Title: Dlk1 – Protein delta homolog 1, Mus musculus

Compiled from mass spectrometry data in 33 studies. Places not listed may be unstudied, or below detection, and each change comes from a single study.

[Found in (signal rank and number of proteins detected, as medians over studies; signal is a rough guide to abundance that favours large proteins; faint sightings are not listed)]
amniotic fluid — no. 47 of 530 (1 study)
3T3-L1 adipocytes — no. 460 of 3000 (1 study)
cerebrospinal fluid — no. 550 of 1900 (4 studies, 420 to 650)
pancreatic epithelial cells — no. 1400 of 5400 (1 study)
embryo head — no. 1800 of 7400 (1 study)
MIN6 cells — no. 1600 of 5600 (2 studies, 580 to 2700)
blood plasma — no. 1100 of 2400 (1 study)
neuroblastoma tumor — no. 2200 of 8200 (2 studies, 1700 to 2700)
head — no. 2500 of 5800 (1 study)
NIH-3T3 cells — no. 2400 of 5300 (4 studies, 1400 to 3000)
cardiac outflow tract — no. 3300 of 6200 (1 study)
embryonic fibroblasts — no. 3600 of 6400 (7 studies, 890 to 4700)
posterior presomitic mesoderm — no. 4500 of 7800 (1 study)
somites — no. 4500 of 7800 (1 study)
kidney glomerulus — no. 4800 of 8800 (1 study)
anterior presomitic mesoderm — no. 5000 of 7500 (1 study)

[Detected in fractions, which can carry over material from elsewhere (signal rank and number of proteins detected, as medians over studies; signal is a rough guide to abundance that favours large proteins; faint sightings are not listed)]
3T3-J2 fibroblasts, culture medium — no. 95 of 1100 (1 study)
MIN6 cells, extracellular vesicles — no. 100 of 1100 (1 study)
hepatic stellate cells, membranes — no. 530 of 3900 (1 study)
hepatic stellate cells, cytosol — no. 690 of 3100 (1 study)

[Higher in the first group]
conditioned medium of lethally irradiated mouse 3T3-J2 fibroblast feeder cells | low-quality vs standard-quality feeder layer, medium at 16 h | 5-fold (n=3)
isolated glomeruli of mice | anti-THSD7A IgG vs control IgG, in wild-type mice | 1.6-fold (n=7)

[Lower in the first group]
mouse embryonic fibroblasts and early iPSC colonies during reprogramming with Yamanaka factors | day 3 vs day 0 of reprogramming, wild-type | 7.1-fold (n=3)
mouse embryonic fibroblasts and early iPSC colonies during reprogramming with Yamanaka factors | day 3 vs day 0 of reprogramming, CYLD-deficient | 5.6-fold (n=3)
kidney of C57BL/6J mice | 4 weeks vs 1 week of age | quantified only in 1 week (n=10)
mouse MIN6 pancreatic beta-cells | Tmed6 knockdown vs control | 2.2-fold (n=4)

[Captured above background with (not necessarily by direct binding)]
streptavidin pull-downs of TurboID-biotinylated proteins from mouse N2a neuroblastoma cells stably expressing TurboID, labelled with 50 µM biotin for 30 min | BIN1 isoform 1-TurboID vs cytosolic TurboID proximity labeling | 4.3-fold (n=3)